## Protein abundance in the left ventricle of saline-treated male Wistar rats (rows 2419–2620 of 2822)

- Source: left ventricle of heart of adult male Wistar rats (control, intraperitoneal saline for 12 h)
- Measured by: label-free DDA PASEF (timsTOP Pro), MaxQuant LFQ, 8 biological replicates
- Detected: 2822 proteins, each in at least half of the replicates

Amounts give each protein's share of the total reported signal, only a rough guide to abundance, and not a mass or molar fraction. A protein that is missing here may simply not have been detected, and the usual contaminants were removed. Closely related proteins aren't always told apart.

| gene name | accession | description | share (ppm) | seen in |
| --- | --- | --- | --- | --- |
| Snx6 | B5DEY8 | Sorting nexin | 14 | 7/8 |
| Raph1 | D4ADX8 | Ras association (RalGDS/AF-6) and pleckstrin homology domains 1 | 14 | 8/8 |
| Tcea1 | Q4KLL0 | Transcription elongation factor A protein 1 | 14 | 8/8 |
| Timmdc1 | Q6AY94 | Complex I assembly factor TIMMDC1, mitochondrial | 14 | 8/8 |
| Atp6v1c1 | Q5FVI6 | V-type proton ATPase subunit C 1 | 14 | 8/8 |
| Phykpl | A0A0G2KB65 | 5-phosphohydroxy-L-lysine phospho-lyase | 14 | 8/8 |
| Cnp | P13233 | 2',3'-cyclic-nucleotide 3'-phosphodiesterase | 14 | 8/8 |
| Ipo9 | D4A857 | Importin 9 | 14 | 8/8 |
| Sco1 | G3V985 |  | 14 | 8/8 |
| Lars1 | Q5PPJ6 | Leucine--tRNA ligase, cytoplasmic | 14 | 8/8 |
| Slc25a10 | O89035 | Mitochondrial dicarboxylate carrier | 14 | 8/8 |
| Swap70 | D3ZRE7 | Switching B-cell complex subunit SWAP70 | 14 | 7/8 |
| Lima1 | F1LR10 | LIM domain and actin-binding protein 1 | 14 | 6/8 |
| Myo1b | Q05096 | Unconventional myosin-Ib | 14 | 8/8 |
| Camk1 | Q63450 | Calcium/calmodulin-dependent protein kinase type 1 | 14 | 7/8 |
| Yars2 | Q5I0L3 | Tyrosine--tRNA ligase, mitochondrial | 14 | 8/8 |
| Stom | Q5XI04 | Stomatin | 14 | 8/8 |
| Pcna | P04961 | Proliferating cell nuclear antigen | 14 | 8/8 |
| Snx12 | D4A719 | Sorting nexin 12 | 14 | 6/8 |
| Prph | P21807 | Peripherin | 14 | 8/8 |
| Nubp1 | Q5I0L4 | Cytosolic Fe-S cluster assembly factor NUBP1 | 14 | 8/8 |
| Gamt | P10868 | Guanidinoacetate N-methyltransferase | 14 | 7/8 |
| Hnrnpll | D4A3E1 | Heterogeneous nuclear ribonucleoprotein L-like | 14 | 6/8 |
| Smap2 | B1WBX6 | Smap2 protein | 14 | 8/8 |
| Efhd1 | D4A9T5 | EF-hand domain family, member D1 | 13 | 8/8 |
| Dkc1 | P40615 | H/ACA ribonucleoprotein complex subunit DKC1 | 13 | 8/8 |
| Eif2a | D3ZUV3 | Eukaryotic translation initiation factor 2A | 13 | 8/8 |
| Sun2 | D3ZTT7 | Sad1 and UNC84 domain containing 2 | 13 | 8/8 |
| Dffa | Q498U6 | DNA fragmentation factor subunit alpha | 13 | 8/8 |
| Chmp2b | F1M8B7 | Charged multivesicular body protein 2B | 13 | 6/8 |
| Mrps17 | D3ZTR1 |  | 13 | 5/8 |
| Sf3b5 | D4A5T1 | Splicing factor 3B subunit 5 | 13 | 8/8 |
| Cxadr | Q9R066 | Coxsackievirus and adenovirus receptor homolog | 13 | 8/8 |
| Atl2 | F1LQ09 | Atlastin GTPase 2 | 13 | 8/8 |
| Fbln1 | D3ZQ25 | Fibulin-1 | 13 | 8/8 |
| Nubp2 | Q68FS1 | Cytosolic Fe-S cluster assembly factor NUBP2 | 13 | 7/8 |
| Rap1gap2 | A0A0G2K0S7 | RAP1 GTPase activating protein 2 | 13 | 5/8 |
| Faf2 | A0A0G2JTA0 | Fas associated factor family member 2 | 13 | 7/8 |
| Snx1 | Q99N27 | Sorting nexin-1 | 13 | 8/8 |
| Arih1 | D3ZXL1 | E3 ubiquitin-protein ligase ARIH1 | 13 | 8/8 |
| Rgs7 | P49803 | Regulator of G-protein signaling 7 | 13 | 7/8 |
| Wfs1 | E9PT53 | Wolframin ER transmembrane glycoprotein | 13 | 7/8 |
| Tpd52l1 | Q499Q2 | Tumor protein D52-like 1 | 13 | 4/8 |
| Cacna1c/Cacna1d | P22002 | Voltage-dependent L-type calcium channel subunit alpha-1C | 13 | 8/8 |
| Lbr | O08984 | Delta(14)-sterol reductase LBR | 13 | 7/8 |
| Ttc1 | Q66H09 | Tetratricopeptide repeat protein 1 | 13 | 8/8 |
| Abcc9 | Q63563 | ATP-binding cassette sub-family C member 9 | 13 | 8/8 |
| Tmx3 | M0R402 | Protein disulfide-isomerase TMX3 | 13 | 8/8 |
| Atg3 | Q6AZ50 | Ubiquitin-like-conjugating enzyme ATG3 | 13 | 6/8 |
| Mms19 | M0R6T4 | MMS19 nucleotide excision repair protein | 13 | 8/8 |
| Mtarc2 | O88994 | Mitochondrial amidoxime reducing component 2 | 13 | 5/8 |
| Slc44a2 | B4F795 | Choline transporter-like protein 2 | 13 | 8/8 |
| Stxbp1 | P61765 | Syntaxin-binding protein 1 | 13 | 8/8 |
| Epb42 | B5DF57 |  | 13 | 8/8 |
| Gpx7 | D3ZQI1 | Glutathione peroxidase | 13 | 7/8 |
| Trmu | B1WC37 | Mitochondrial tRNA-specific 2-thiouridylase 1 | 13 | 5/8 |
| Emc8 | Q5FVL2 | ER membrane protein complex subunit 8 | 13 | 8/8 |
| Usp24 | F1LSM0 | Ubiquitin carboxyl-terminal hydrolase | 13 | 8/8 |
| S100a16 | B0BMX3 |  | 13 | 8/8 |
| Cul2 | A0A0G2K761 | Cullin 2 | 13 | 8/8 |
| Nudt21 | Q4KM65 | Cleavage and polyadenylation specificity factor subunit 5 | 13 | 8/8 |
| Mesd | Q5U2R7 | LRP chaperone MESD | 13 | 5/8 |
| Scrn2 | Q6AYR8 | Secernin-2 | 13 | 8/8 |
| Tcerg1 | B5DEZ4 | Transcription elongation regulator 1 | 13 | 8/8 |
| Sntb2 | D3ZMX6 | Beta-2-syntrophin | 13 | 8/8 |
| Gbp1 | D3ZKU6 | Guanylate binding protein 1 | 13 | 7/8 |
| Plcb4 | Q9QW07 | 1-phosphatidylinositol 4,5-bisphosphate phosphodiesterase beta-4 | 13 | 8/8 |
| Alpk2 | F1LTG2 |  | 13 | 8/8 |
| Sec24d | G3V9S9 | SEC24 homolog D, COPII coat complex component | 13 | 7/8 |
| Plin5 | M0R7Z9 | Perilipin-5 | 12 | 6/8 |
| Sec11a | P42667 | Signal peptidase complex catalytic subunit SEC11A | 12 | 7/8 |
| Zmpste24 | D4A5K6 | CAAX prenyl protease | 12 | 8/8 |
| Eps15 | E9PSY8 | Epidermal growth factor receptor pathway substrate 15 | 12 | 7/8 |
| Mrpl55 | D3ZF99 | Mitochondrial ribosomal protein L55 | 12 | 7/8 |
| Prob1 | F1M6Z4 | Proline-rich basic protein 1 | 12 | 6/8 |
| Setd3 | G3V6U9 | Actin-histidine N-methyltransferase | 12 | 8/8 |
| Dcaf7 | B2RZ68 |  | 12 | 8/8 |
| Niban2 | B4F7E8 | Protein Niban 2 | 12 | 8/8 |
| Mfn2 | Q8R500 | Mitofusin-2 | 12 | 8/8 |
| Guf1 | D3ZHF8 | Translation factor Guf1, mitochondrial | 12 | 7/8 |
| Palm2 | A0A096MIZ1 |  | 12 | 8/8 |
| Dgat1 | Q9ERM3 | Diacylglycerol O-acyltransferase 1 | 12 | 6/8 |
| Myef2 | D4AEI5 | Myelin expression factor 2 | 12 | 7/8 |
| Dcun1d2 | D4AD48 | DCN1-like protein | 12 | 7/8 |
| Naa50 | D4A5Y6 | N-alpha-acetyltransferase 50 | 12 | 8/8 |
| Scamp2 | Q5U2U4 | Secretory carrier-associated membrane protein | 12 | 6/8 |
| Pde3a | Q62865 | cGMP-inhibited 3',5'-cyclic phosphodiesterase 3A | 12 | 8/8 |
| Lyrm4 | D3ZYM7 | LYR motif containing 4 | 12 | 7/8 |
| Timm10b | Q9R1B1 | Mitochondrial import inner membrane translocase subunit Tim10 B | 12 | 4/8 |
| Vps26c | E9PU42 | Vacuolar protein sorting-associated protein 26C | 12 | 8/8 |
| Agfg1 | Q4KLH5 | Arf-GAP domain and FG repeat-containing protein 1 | 12 | 8/8 |
| Mlf2 | D3ZPN3 | Myeloid leukemia factor 2 | 12 | 8/8 |
| Inppl1 | Q9WVR3 | Phosphatidylinositol 3,4,5-trisphosphate 5-phosphatase 2 | 12 | 8/8 |
| Map1s | P0C5W1 | Microtubule-associated protein 1S | 12 | 8/8 |
| Ppp1r2 | P50411 | Protein phosphatase inhibitor 2 | 12 | 8/8 |
| Nop56 | Q4KLK7 | Nucleolar protein 56 | 12 | 8/8 |
| Golga2 | Q62839 | Golgin subfamily A member 2 | 12 | 8/8 |
| Snrpd1 | B2RZB7 |  | 12 | 6/8 |
| Fastkd2 | Q5M7V7 | FAST kinase domain-containing protein 2, mitochondrial | 12 | 8/8 |
| Pde6d | D3ZRD3 | Retinal rod rhodopsin-sensitive cGMP 3',5'-cyclic phosphodiesterase subunit delta | 12 | 6/8 |
| Hectd1 | D3ZLS5 | E3 ubiquitin-protein ligase | 12 | 8/8 |
| Fam234a | Q5M7W6 | Protein FAM234A | 12 | 8/8 |
| Dynlt3 | Q5XI90 | Dynein light chain Tctex-type 3 | 12 | 6/8 |
| Mtm1 | Q6AXQ4 | Myotubularin | 12 | 7/8 |
| Mfap5 | D3ZJB1 | Microfibril associated protein 5 | 12 | 8/8 |
| Vps13c | D4A4K4 | Vacuolar protein sorting 13 homolog C | 12 | 8/8 |
| Tars3 | Q5XI17 | threonine--tRNA ligase | 12 | 8/8 |
| Ppil1 | Q4KLI4 | Peptidyl-prolyl cis-trans isomerase | 12 | 8/8 |
| Mia3 | A0A0G2JVM2 | MIA SH3 domain ER export factor 3 | 12 | 8/8 |
| Sdhaf2 | Q5RJQ7 | Succinate dehydrogenase assembly factor 2, mitochondrial | 12 | 7/8 |
| Eif2ak2 | Q63184 | Interferon-induced, double-stranded RNA-activated protein kinase | 12 | 7/8 |
| Ptgis | Q62969 | Prostacyclin synthase | 12 | 8/8 |
| Lrrc39 | D3ZXS4 | Leucine-rich repeat-containing protein 39 | 12 | 8/8 |
| Osbpl6 | D4A0F3 | Oxysterol-binding protein | 12 | 8/8 |
| Dnajb2 | B2RYA8 | LOC689593 protein | 12 | 5/8 |
| Srpra | Q3KRC3 | Signal recognition particle receptor subunit alpha | 11 | 8/8 |
| Mrps21 | B2RYT0 | Mitochondrial ribosomal protein S21 | 11 | 4/8 |
| Dnajc7 | G3V8B8 | DnaJ homolog subfamily C member 7 | 11 | 8/8 |
| Nme1 | Q05982 | Nucleoside diphosphate kinase A | 11 | 4/8 |
| Gripap1 | Q9JHZ4 | GRIP1-associated protein 1 | 11 | 8/8 |
| Usp7 | Q4VSI4 | Ubiquitin carboxyl-terminal hydrolase 7 | 11 | 8/8 |
| Kif1c/Kif1b | O35787 | Kinesin-like protein KIF1C | 11 | 8/8 |
| Osbpl11 | F1LWM8 | Oxysterol-binding protein | 11 | 7/8 |
| Ccar1 | D4A2P1 | Cell division cycle and apoptosis regulator protein 1 | 11 | 8/8 |
| Fam136a | B0BN94 | Protein FAM136A | 11 | 6/8 |
| Pcm1 | G3V7E6 | Pericentriolar material 1 | 11 | 8/8 |
| Kpna5 | Q56R16 | Importin subunit alpha-6 | 11 | 4/8 |
| Elp3 | D4ACM1 | Elongator complex protein 3 | 11 | 8/8 |
| Pdlim4 | P36202 | PDZ and LIM domain protein 4 | 11 | 8/8 |
| Gng10 | Q3KRE3 | Guanine nucleotide-binding protein subunit gamma | 11 | 6/8 |
| Nt5dc3 | D3ZAI6 | 5'-nucleotidase domain containing 3 | 11 | 7/8 |
| Nrbp1 | Q3SWT7 | Nuclear receptor-binding protein | 11 | 8/8 |
| Dcaf8 | Q5U2M6 | DDB1- and CUL4-associated factor 8 | 11 | 8/8 |
| Exoc4 | Q62824 | Exocyst complex component 4 | 11 | 8/8 |
| Gnpda2 | B5DEZ6 | Glucosamine-6-phosphate isomerase | 11 | 6/8 |
| Arhgef6 | Q5XXR3 | Rho guanine nucleotide exchange factor 6 | 11 | 7/8 |
| Galk2 | Q5XIG6 | N-acetylgalactosamine kinase | 11 | 7/8 |
| Hcfc1 | D3ZN95 | Host cell factor 1 | 11 | 8/8 |
| Usp4 | B2GUZ1 | Ubiquitin carboxyl-terminal hydrolase 4 | 11 | 8/8 |
| Gfer | Q63042 | FAD-linked sulfhydryl oxidase ALR | 11 | 8/8 |
| Srp72 | D4A7R0 | Signal recognition particle subunit SRP72 | 11 | 8/8 |
| Pon2 | Q6AXM8 | Serum paraoxonase/arylesterase 2 | 11 | 8/8 |
| Ufc1 | Q6BBI8 | Ubiquitin-fold modifier-conjugating enzyme 1 | 11 | 7/8 |
| Tcaim | P0DKR2 | T-cell activation inhibitor, mitochondrial | 11 | 8/8 |
| Serpina6 | P31211 | Corticosteroid-binding globulin | 11 | 6/8 |
| Smpx | Q925F0 | Small muscular protein | 11 | 5/8 |
| Mrpl32 | D4AEG6 | Large ribosomal subunit protein bL32m | 11 | 8/8 |
| Dtd1 | B0K014 | D-tyrosyl-tRNA(Tyr) deacylase | 11 | 8/8 |
| Eng | M0RA19 | Endoglin | 11 | 7/8 |
| Ppfibp1 | A0A0G2K781 | PPFIA binding protein 1 | 11 | 8/8 |
| Cobll1 | F1M124 | Cordon-bleu WH2 repeat protein-like 1 | 11 | 8/8 |
| Bnip1 | Q8VHI8 | Vesicle transport protein SEC20 | 11 | 4/8 |
| Abraxas2 | D4A415 | Abraxas 2, BRISC complex subunit | 11 | 7/8 |
| Mrpl27 | D3ZTW8 | Mitochondrial ribosomal protein L27 | 11 | 8/8 |
| Ranbp2 | D4A054 | E3 SUMO-protein ligase RanBP2 | 11 | 7/8 |
| Ivns1abp | A0A0G2K427 | Influenza virus NS1A binding protein | 11 | 5/8 |
| Nucb2 | Q9JI85 | Nucleobindin-2 | 11 | 7/8 |
| Tnpo3 | D4AAM0 | Transportin 3 | 11 | 8/8 |
| Tinagl1 | Q9EQT5 | Tubulointerstitial nephritis antigen-like | 11 | 8/8 |
| Ermp1 | Q6UPR8 | Endoplasmic reticulum metallopeptidase 1 | 11 | 7/8 |
| Ube4a | Q6P7A2 | Ubiquitin conjugation factor E4 A | 11 | 8/8 |
| Marchf5 | B0BNF6 | E3 ubiquitin-protein ligase MARCHF5 | 11 | 7/8 |
| Ube3a | F1M7B8 | Ubiquitin-protein ligase E3A | 11 | 8/8 |
| Dnajc3 | Q9R0T3 | DnaJ homolog subfamily C member 3 | 11 | 7/8 |
| S100a9 | P50116 | Protein S100-A9 | 10 | 6/8 |
| Pacs1 | O88588 | Phosphofurin acidic cluster sorting protein 1 | 10 | 8/8 |
| Sec24b | D3ZW15 | SEC24 homolog B, COPII coat complex component | 10 | 8/8 |
| Ube2h | M0R4P9 | Ubiquitin-conjugating enzyme E2 H | 10 | 5/8 |
| Rps15 | P62845 | Small ribosomal subunit protein uS19 | 10 | 7/8 |
| Dhrs7b | Q5RJY4 | Dehydrogenase/reductase SDR family member 7B | 10 | 5/8 |
| Ppih | D4A5R0 | Peptidyl-prolyl cis-trans isomerase | 10 | 7/8 |
| Efemp1 | O35568 | EGF-containing fibulin-like extracellular matrix protein 1 | 10 | 7/8 |
| Ttc7b | A0A0G2JXJ6 | Tetratricopeptide repeat domain 7B | 10 | 4/8 |
| Abcf3 | Q66H39 | ATP-binding cassette sub-family F member 3 | 10 | 8/8 |
| Mrpl15 | A0A0G2K9B4 | Mitochondrial ribosomal protein L15 | 9.9 | 4/8 |
| Slc25a15 | A0A0G2K309 | Mitochondrial ornithine transporter 1 | 9.9 | 7/8 |
| Wipf3 | Q9Z0G8 | WAS/WASL-interacting protein family member 3 | 9.9 | 7/8 |
| Igfbp7 | F1M9B2 | Insulin-like growth factor binding protein 7 | 9.9 | 8/8 |
| Aars2 | D3ZX08 | Alanine--tRNA ligase, mitochondrial | 9.9 | 6/8 |
| Cotl1 | B0BNA5 | Coactosin-like protein | 9.8 | 8/8 |
| Tbce | Q5FVQ9 | Tubulin-specific chaperone E | 9.8 | 5/8 |
| Apoa2 | P04638 | Apolipoprotein A-II | 9.8 | 6/8 |
| Araf | P14056 | Serine/threonine-protein kinase A-Raf | 9.7 | 8/8 |
| Otud4 | F1M7Q7 | ubiquitinyl hydrolase 1 | 9.7 | 8/8 |
| Zfp207 | Q498C9 | RCG33491, isoform CRA_b | 9.7 | 8/8 |
| Ptprm | F1LPJ1 | Protein-tyrosine-phosphatase | 9.7 | 8/8 |
| U2af1l4 | Q7TP17 | Splicing factor U2AF 26 kDa subunit | 9.7 | 8/8 |
| Spryd7 | Q5M7T2 | SPRY domain-containing protein 7 | 9.6 | 5/8 |
| S100a13 | D3ZTB5 |  | 9.6 | 4/8 |
| Pnn | D3ZAY8 | Pinin | 9.6 | 8/8 |
| P4ha1 | P54001 | Prolyl 4-hydroxylase subunit alpha-1 | 9.5 | 8/8 |
| Odr4 | D3ZV64 | Protein odr-4 homolog | 9.5 | 7/8 |
| Trappc4 | Q69BT7 | Trafficking protein particle complex subunit 4 | 9.5 | 7/8 |
| Fem1a | Q4V890 | Protein fem-1 homolog A | 9.5 | 6/8 |
| Srrt | M0R7E6 |  | 9.5 | 5/8 |
| Atp6v0d1 | Q5M7T6 | V-type proton ATPase subunit | 9.5 | 4/8 |
| Rabgap1 | D3ZX42 | RAB GTPase activating protein 1 | 9.4 | 7/8 |
| Asap2 | A0A0G2K808 | ArfGAP with SH3 domain, ankyrin repeat and PH domain 2 | 9.4 | 8/8 |
| Srm | Q99MI5 | Spermidine synthase | 9.3 | 6/8 |
| Azgp1 | Q63678 | Zinc-alpha-2-glycoprotein | 9.3 | 7/8 |
| Acsl6 | P33124 | Long-chain-fatty-acid--CoA ligase 6 | 9.3 | 8/8 |
| Bclaf1 | B1WC16 | BCL2-associated transcription factor 1, isoform CRA_a | 9.3 | 7/8 |